# SHexCer 18:1;O2/25:0;O

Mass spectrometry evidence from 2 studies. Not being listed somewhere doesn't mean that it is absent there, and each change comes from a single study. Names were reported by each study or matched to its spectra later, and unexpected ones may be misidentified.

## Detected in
• superior frontal grey matter (Homo sapiens)	1 study
• superior frontal white matter (Homo sapiens)	1 study
• superior parietal grey matter (Homo sapiens)	1 study
• superior parietal white matter (Homo sapiens)	1 study
• hippocampus (Homo sapiens)	1 study